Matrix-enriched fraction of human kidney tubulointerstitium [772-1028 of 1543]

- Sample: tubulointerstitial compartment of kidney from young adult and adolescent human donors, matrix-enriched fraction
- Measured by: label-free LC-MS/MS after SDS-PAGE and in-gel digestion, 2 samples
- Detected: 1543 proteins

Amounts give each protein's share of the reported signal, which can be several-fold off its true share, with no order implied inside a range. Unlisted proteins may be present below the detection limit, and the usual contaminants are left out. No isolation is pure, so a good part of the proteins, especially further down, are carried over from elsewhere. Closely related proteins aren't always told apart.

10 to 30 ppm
symbol	protein	usual location
A0A087WU70	Carbohydrate sulfotransferase	
A1CF	APOBEC1 complementation factor	nucleus and endoplasmic reticulum
ABHD10	Palmitoyl-protein thioesterase ABHD10, mitochondrial	mitochondrion
ABHD11	sn-1-specific diacylglycerol lipase ABHD11	mitochondrion
ACAD10	Acyl-CoA dehydrogenase family member 10	
ACOX1	Peroxisomal acyl-coenzyme A oxidase 1	peroxisome
ACSS3	Acyl-CoA synthetase short-chain family member 3, mitochondrial	
ACTG1	actin-like protein	
ACTR1A	cDNA FLJ55002, highly similar to Alpha-centractin	
ACTR3	Actin-related protein 3	cytoplasm and cytoskeleton
ACY3	N-acyl-aromatic-L-amino acid amidohydrolase (carboxylate-forming)	apical cell membrane and cytoplasm
ADH1B	Alcohol dehydrogenase 1B	
ADH5	S-(hydroxymethyl)glutathione dehydrogenase	
ADSS1	Adenylosuccinate synthetase isozyme 1	cytoplasm
AIMP2	Aminoacyl tRNA synthase complex-interacting multifunctional protein 2	cytoplasm and cytosol
ALDH18A1	Delta-1-pyrroline-5-carboxylate synthase	mitochondrion
ALDH1A1	cDNA FLJ51786, highly similar to Retinal dehydrogenase 1	
ALDH5A1	Aldehyde dehydrogenase 5 family member A1 isoform C	
ANK3	Ankyrin-3	cytoplasm and cytoskeleton
ANXA1	Annexin A1	nucleus and cytoplasm
AP2A1	AP-2 complex subunit alpha-1	cell membrane and membrane
AP2S1	AP-2 complex subunit sigma	
APOD	apolipoprotein D	
ARG1	Arginase-1	cytoplasm and cytoplasmic granule
ARHGDIB	Rho GDP-dissociation inhibitor 2	cytoplasm and cytosol
ATP2A2	Sarcoplasmic/endoplasmic reticulum calcium ATPase 2	endoplasmic reticulum and sarcoplasmic reticulum membrane
ATP6V0A4	V-type proton ATPase 116 kDa subunit a 4	apical cell membrane and basolateral cell membrane
ATP6V0D1	V-type proton ATPase subunit	
ATP6V1B1	cDNA FLJ57632, highly similar to Vacuolar ATP synthase subunit B, kidney isoform	
AUH	Methylglutaconyl-CoA hydratase, mitochondrial	mitochondrion
AZGP1	Zinc-alpha-2-glycoprotein	secreted
B4DJ30	cDNA FLJ61290, highly similar to Neutral alpha-glucosidase AB	
BDH1	D-beta-hydroxybutyrate dehydrogenase, mitochondrial	mitochondrion
BLMH	cDNA FLJ57650, highly similar to Bleomycin hydrolase	
BMS1	Ribosome biogenesis protein BMS1 homolog	nucleus and nucleolus
BRIX1	Ribosome biogenesis protein BRX1 homolog	nucleus and nucleolus
CALB1	Calbindin	
CALM2	cDNA, FLJ96792, highly similar to Homo sapiens calmodulin 2 (phosphorylase kinase, delta) (CALM2), mRNA	
CAMK2G	Calcium/calmodulin-dependent protein kinase (CaM kinase) II gamma, isoform CRA_n	
CAND1	Cullin-associated NEDD8-dissociated protein 1	cytoplasm and nucleus
CAPN1	Calpain 1, (Mu/I) large subunit, isoform CRA_a	
CAPZA2	F-actin-capping protein subunit alpha-2	
CAPZB	cDNA, FLJ93598, highly similar to Homo sapiens capping protein (actin filament) muscle Z-line, beta (CAPZB), mRNA	
CCAR2	Cell cycle and apoptosis regulator protein 2	nucleus and cytoplasm
CCT5	cDNA FLJ50442, highly similar to T-complex protein 1 subunit epsilon	
CCT6A	cDNA, FLJ94440, highly similar to Homo sapiens chaperonin containing TCP1, subunit 6A (zeta 1)(CCT6A), mRNA	
CD59	CD59 glycoprotein	cell membrane and secreted
CFB		
CFHR1	Complement factor H-related protein 1	
CHCHD3	MICOS complex subunit MIC19	mitochondrion and cytoplasm
CHMP3	Charged multivesicular body protein 3	cytoplasm and cytosol
CIRBP	cold inducible RNA binding protein, isoform CRA_c	
CISD1	CDGSH iron-sulfur domain-containing protein 1	mitochondrion
CISD3	CDGSH iron-sulfur domain-containing protein 3, mitochondrial	mitochondrion
CLMN	Calmin	membrane
CMPK1	UMP-CMP kinase	nucleus and cytoplasm
COQ9	Ubiquinone biosynthesis protein COQ9, mitochondrial	mitochondrion
COTL1	Coactosin-like protein	cytoplasm and cytoskeleton
COX5B	COX5B protein	
COX6B1	Cytochrome c oxidase subunit 6B1	mitochondrion
CPNE3	Copine-3	nucleus and cytoplasm
CRAT	Carnitine O-acetyltransferase	endoplasmic reticulum and peroxisome
CROCC	Rootletin	cytoplasm and cytoskeleton
CSNK2B	Casein kinase II subunit beta	nucleus
CST3	Cystatin-C	secreted
CTR9	cDNA FLJ76427, highly similar to Homo sapiens SH2 domain binding protein 1 (tetratricopeptide repeat containing) (SH2BP1), mRNA	
CUTA	Protein CutA	
CXCL14	C-X-C motif chemokine 14	secreted
CYP24A1	1,25-dihydroxyvitamin D(3) 24-hydroxylase, mitochondrial	mitochondrion
DARS1	Aspartate--tRNA ligase, cytoplasmic	cytoplasm and cytosol
DDAH1	cDNA FLJ54083, highly similar to NG,NG-dimethylarginine dimethylaminohydrolase 1	
DDT	D-dopachrome decarboxylase	cytoplasm
DDX1	ATP-dependent RNA helicase DDX1	nucleus and cytoplasm
DDX39A	cDNA FLJ55484, highly similar to ATP-dependent RNA helicase DDX39	
DDX54	ATP-dependent RNA helicase DDX54	nucleus and nucleolus
DECR2	Peroxisomal 2,4-dienoyl-CoA reductase [(3E)-enoyl-CoA-producing]	peroxisome
DNAJA1	DnaJ homolog subfamily A member 1	membrane and cytoplasm
DNAJB1	dnaJ homolog subfamily B member 1	
DNAJB6	cDNA FLJ52214, highly similar to DnaJ homolog subfamily B member 6	
DNAJC11	cDNA FLJ59729, highly similar to DnaJ homolog subfamily C member 11	
DNPH1	5-hydroxymethyl-dUMP N-hydrolase	cytoplasm and nucleus
DPYS	Dihydropyrimidinase	
DTYMK	Thymidylate kinase	
DUSP23	Dual specificity protein phosphatase 23	cytoplasm and cytosol
DYNLL2	Dynein light chain 2, cytoplasmic	cytoplasm and cytoskeleton
EARS2	Nondiscriminating glutamyl-tRNA synthetase EARS2, mitochondrial	mitochondrion
ECHDC1	Ethylmalonyl-CoA decarboxylase	cytoplasm and cytosol
ECI1	Enoyl-CoA delta isomerase 1, mitochondrial	mitochondrion
EEF1B2	Elongation factor 1-beta	
EIF6	Eukaryotic translation initiation factor 6	cytoplasm and nucleus
ELAVL1	ELAV-like protein 1	cytoplasm and nucleus
EMX1	Homeobox protein EMX1	nucleus and cytoplasm
EPB41L2	band 4.1-like protein 2	
EPHX2	cDNA FLJ59619, highly similar to Epoxide hydrolase 2	
EWSR1	RNA-binding protein EWS	
FABP5	Fatty acid-binding protein 5	cytoplasm and nucleus
FARS2	Phenylalanine--tRNA ligase, mitochondrial	mitochondrion
FASTKD5	FAST kinase domain-containing protein 5, mitochondrial	mitochondrion
FBP1	Fructose-1,6-bisphosphatase 1	
FCN2	Ficolin-2	secreted
FKBP5	Peptidyl-prolyl cis-trans isomerase FKBP5	cytoplasm and nucleus
FREM1	FRAS1-related extracellular matrix protein 1	secreted and extracellular space
GAR1	H/ACA ribonucleoprotein complex subunit 1	nucleus and nucleolus
GBE1	1,4-alpha-glucan-branching enzyme	
GC	vitamin D-binding protein	
GLYR1	Cytokine-like nuclear factor n-pac, isoform CRA_c	
GNL3	Guanine nucleotide-binding protein-like 3	nucleus and nucleolus
GUF1	Translation factor GUF1, mitochondrial	mitochondrion
GYS1	glycogen [starch] synthase	
H3-7	Histone H3-7	nucleus and chromosome
HAO2	2-Hydroxyacid oxidase 2	peroxisome
HGD	cDNA FLJ42297 fis, clone TLIVE2009087, highly similar to HOMOGENTISATE 1,2-DIOXYGENASE	
HNF4A	Hepatocyte nuclear factor 4-alpha	nucleus
HSD17B8	(3R)-3-hydroxyacyl-CoA dehydrogenase	mitochondrion
IBA57	Iron-sulfur cluster assembly factor IBA57, mitochondrial	mitochondrion
IDH3G	Isocitrate dehydrogenase	
IGKV3-20		
ILF2		
ISOC2	Isochorismatase domain-containing protein 2	cytoplasm and nucleus
IST1	IST1 homolog	
ITGB1	Integrin beta-1	cell membrane and cell projection
J3KR44	Ubiquitin thioesterase	
J3KTJ8	60S ribosomal protein L26	
K7EJH8	Alpha-actinin-4	
KCP	Kielin/chordin-like protein	secreted
KIAA0196	WASH complex subunit 5	
KIAA1033	KIAA1033 protein	
KMO	Kynurenine 3-monooxygenase	
KPNB1	Importin subunit beta-1	cytoplasm and nucleus
LAMA1	Laminin subunit alpha-1	secreted and extracellular space
LANCL2	cDNA FLJ38538 fis, clone HCHON2001407, highly similar to LanC-like protein 2	
LARS2	Leucine--tRNA ligase, mitochondrial	mitochondrion
LAS1L	Ribosomal biogenesis protein LAS1L	nucleus and nucleolus
LDHA	L-lactate dehydrogenase A chain	cytoplasm
LEMD2	LEM domain-containing protein 2	nucleus and cytoplasm
LETM1	Mitochondrial proton/calcium exchanger protein	mitochondrion
LGALS3BP	cDNA FLJ31415 fis, clone NT2NE2000284, highly similar to Galectin-3-binding protein	
LRBA	Lipopolysaccharide-responsive and beige-like anchor protein	cell membrane and endoplasmic reticulum
LUC7L	Putative RNA-binding protein Luc7-like 1	
MAGOH	Protein mago nashi homolog	nucleus and cytoplasm
MASP2	Mannan-binding lectin serine protease 2	secreted
MDH1	Malate dehydrogenase, cytoplasmic	
MGP	Matrix Gla protein	secreted
MGST1	Microsomal glutathione S-transferase 1	endoplasmic reticulum and mitochondrion
MLF2	Myeloid leukemia factor 2	
MRE11A	MRE11A protein	
MRPS17	28S ribosomal protein S17, mitochondrial	
MRPS21	Small ribosomal subunit protein bS21m	mitochondrion
MRPS7	Small ribosomal subunit protein uS7m	mitochondrion
MTCH1	MTCH1 protein	
MYO1E	Unconventional myosin-Ie	cytoplasm and cytoskeleton
MYO5B	Unconventional myosin-Vb	cytoplasm
MYO7B	Unconventional myosin-VIIb	cytoplasm and cytoskeleton
NAPA	alpha-soluble nsf attachment protein	
NCOA5	Nuclear receptor coactivator 5	nucleus
NDUFA13	NADH dehydrogenase [ubiquinone] 1 alpha subcomplex subunit 13	mitochondrion and nucleus
NDUFA7	NDUFA7 protein	
NDUFAB1	Acyl carrier protein, mitochondrial	mitochondrion
NDUFV2	NADH dehydrogenase (ubiquinone) flavoprotein 2, 24kDa	
NHERF1	Na(+)/H(+) exchange regulatory cofactor NHE-RF1	cytoplasm and apical cell membrane
NOC3L	Nucleolar complex protein 3 homolog	nucleus and nucleolus
NSF	cDNA, FLJ78956, highly similar to Vesicle-fusing ATPase	
NUP133	nucleoporin 133kDa, isoform CRA_a	
OSBP	Oxysterol-binding protein 1	cytoplasm and cytosol
OXCT1	Succinyl-CoA:3-ketoacid-coenzyme A transferase	
PAFAH1B2	Platelet-activating factor acetylhydrolase IB subunit alpha2	cytoplasm
PAH	phenylalanine-4-hydroxylase	
PARVA	alpha-parvin	
PCYT1A	Choline-phosphate cytidylyltransferase A	cytoplasm and cytosol
PECR	Peroxisomal trans-2-enoyl-CoA reductase	peroxisome
PEPD	Xaa-Pro dipeptidase	
PES1	Pescadillo homolog	
PFKM	ATP-dependent 6-phosphofructokinase, muscle type	cytoplasm
PFN2	Profilin	
PGM1	Phosphoglucomutase-1	cytoplasm
PHYHD1	Phytanoyl-CoA dioxygenase domain-containing protein 1	
PIGR	Polymeric immunoglobulin receptor	cell membrane and secreted
PITRM1	cDNA FLJ53321, highly similar to Homo sapiens pitrilysin metallopeptidase 1 (PITRM1), mRNA	
PLS1	Plastin-1	cytoplasm and cell projection
PNPT1	Polyribonucleotide nucleotidyltransferase 1, mitochondrial	cytoplasm and mitochondrion
POLDIP2	Polymerase delta-interacting protein 2	mitochondrion and nucleus
POLR2H	DNA-directed RNA polymerases I, II, and III subunit RPABC3	
POR	Uncharacterized protein	
PPAN-P2RY11	HCG2039996	
PPOX	Protoporphyrinogen oxidase	mitochondrion
PRDM16	PR domain zinc finger protein 16	
PRPF40A	Pre-mRNA-processing factor 40 homolog A	nucleus
PSAT1	Phosphoserine aminotransferase	
PSMA4	Proteasome subunit alpha type	
PSMA5	Proteasome subunit alpha type	
PUS1	tRNA pseudouridine synthase	
QDPR	Dihydropteridine reductase	
RAB1A	Ras-related protein Rab-1A	Golgi and endoplasmic reticulum
RALA	Ras-related protein Ral-A	cell membrane and cleavage furrow
RARS	cDNA FLJ50285, highly similar to Arginyl-tRNA synthetase	
RBM12B	RNA-binding protein 12B	
RBM28	RNA-binding protein 28	nucleus and nucleolus
RENBP	N-acylglucosamine 2-epimerase	
RHOC	Rho-related GTP-binding protein RhoC	
RIDA	2-iminobutanoate/2-iminopropanoate deaminase	cytoplasm and nucleus
RPA1	Replication protein A 70 kDa DNA-binding subunit	nucleus and pml body
RPL10A	Large ribosomal subunit protein uL1	cytoplasm
RPL19	Large ribosomal subunit protein eL19	cytoplasm
RPL32	60S ribosomal protein L32	
RPL35	Large ribosomal subunit protein uL29	cytoplasm
RPL35A	Large ribosomal subunit protein eL33	cytoplasm
RPL7L1	60S ribosomal protein L7-like 1	
RPN2	Dolichyl-diphosphooligosaccharide--protein glycosyltransferase subunit 2	endoplasmic reticulum
RPS12	Small ribosomal subunit protein eS12	cytoplasm and nucleus
RPS14	Small ribosomal subunit protein uS11	cytoplasm and nucleus
RPS26P32	40S ribosomal protein S26	
RPS27L	Ribosomal protein eS27-like	
RPS3A	40S ribosomal protein S3a	
RRAS2	Ras-related protein R-Ras2	cell membrane and Golgi
RRP1		
RUVBL2	RuvB-like 2	nucleus and nucleoplasm
S100A11	Protein S100-A11	cytoplasm and nucleus
SAR1A	Small COPII coat GTPase SAR1A	endoplasmic reticulum and Golgi
SCP2	cDNA, FLJ93299, highly similar to Homo sapiens sterol carrier protein 2 (SCP2), mRNA	
SEC13	Protein SEC13 homolog	cytoplasmic vesicle and copii-coated vesicle membrane
SELENOO	Protein adenylyltransferase SelO, mitochondrial	mitochondrion
SERPINA4	cDNA, FLJ93695, highly similar to Homo sapiens serpin peptidase inhibitor, clade A (alpha-1 antiproteinase, antitrypsin), member 4 (SERPINA4), mRNA	
SERPIND1	Heparin cofactor 2	
SERPINF2	Alpha-2-antiplasmin	secreted
SLC4A4	Electrogenic sodium bicarbonate cotransporter 1	basolateral cell membrane and cell membrane
SND1	cDNA, FLJ92620, highly similar to Homo sapiens staphylococcal nuclease domain containing 1 (SND1),mRNA	
SNRPB	Small nuclear ribonucleoprotein-associated protein	
SNRPD1	Small nuclear ribonucleoprotein Sm D1	cytoplasm and cytosol
SNRPD2	Small nuclear ribonucleoprotein Sm D2	cytoplasm and cytosol
SNRPE	Small nuclear ribonucleoprotein E	cytoplasm and cytosol
SNRPG	SNRPG protein	
SNTB2	Beta-2-syntrophin	membrane and cytoplasmic vesicle
SNU13	NHP2-like protein 1	nucleus and nucleolus
SPRYD4	SPRY domain-containing protein 4	
ST13P4	Putative protein FAM10A4	cytoplasm
STAT5B	STAT5B protein	
STOML2	Stomatin-like protein 2, mitochondrial	cell membrane and mitochondrion
SUGP2	Splicing factor, arginine/serine-rich 14, isoform CRA_a	
SULT1A1	Sulfotransferase 1A1	cytoplasm
SUPV3L1	cDNA FLJ50848, highly similar to Homo sapiens suppressor of var1, 3-like 1 (S. cerevisiae) (SUPV3L1), mRNA	
TAF15	TATA-binding protein-associated factor 2N	nucleus and cytoplasm
TARS2	Threonine--tRNA ligase, mitochondrial	mitochondrion
TBL3	Transducin beta-like protein 3	nucleus and nucleolus
TECR	cDNA FLJ10554 fis, clone NT2RP2002385, highly similar to Synaptic glycoprotein SC2	
THEM6	Protein THEM6	secreted
TPM3	Tropomyosin alpha-3 chain	
TPT1	cDNA FLJ57738, highly similar to Translationally-controlled tumor protein	
TUBA1A	Tubulin alpha-1A chain	cytoplasm and cytoskeleton
TUBAL3	Tubulin alpha chain-like 3	cytoplasm and cytoskeleton
USP5	Ubiquitin carboxyl-terminal hydrolase 5	cytoplasm and stress granule
VAT1	Synaptic vesicle membrane protein VAT-1 homolog	cytoplasm and mitochondrion
VCP	Transitional endoplasmic reticulum ATPase	cytoplasm and cytosol
VPS4A	Vacuolar protein sorting-associated protein 4A	late endosome membrane and midbody
WDR1	WD repeat domain 1, isoform CRA_a	
XPC	Xeroderma pigmentosum complementation group C	
YWHAB	14-3-3 protein beta/alpha	cytoplasm and melanosome
ZBTB20	cDNA, FLJ96336, highly similar to Homo sapiens zinc finger and BTB domain containing 20 (ZBTB20),mRNA	